TG 22:5_42:11

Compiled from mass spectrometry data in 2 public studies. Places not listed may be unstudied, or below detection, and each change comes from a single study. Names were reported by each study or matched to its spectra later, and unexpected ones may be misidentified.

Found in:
* liver tumor (Mus musculus) | 1 study

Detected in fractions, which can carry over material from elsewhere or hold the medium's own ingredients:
* SH-SY5Y cells, endolysosomes (Homo sapiens) | 1 study

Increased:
* tumor vs adjacent liver, high fat diet with diethylnitrosamine, in hepatocellular carcinoma tumor tissue of adult male C57BL/6N mice vs liver of adult male C57BL/6N mice: 4.2-fold (n=4)